**ddx55, ATP-dependent RNA helicase DDX55 in Danio rerio [Q8JHJ2]**

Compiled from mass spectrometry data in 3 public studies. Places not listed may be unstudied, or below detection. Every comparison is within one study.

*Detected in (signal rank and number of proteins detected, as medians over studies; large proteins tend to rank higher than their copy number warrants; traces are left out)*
liver: #3300 of 5200 (1 study)
larval trunk: #3800 of 6800 (1 study)

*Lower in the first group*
day 14 (stationary phase) vs day 8 (exponential phase), in zebrafish PAC2 embryonic cell line cultured cells: 1.7× (n=4)
day 28 (late stationary phase) vs day 4 (early exponential phase), in zebrafish PAC2 embryonic cell line cultured cells: 2× (n=3)
day 18 (early stationary phase) vs day 7 (mid-exponential phase), in zebrafish PAC2 embryonic cell line cultured cells: 2× (n=3)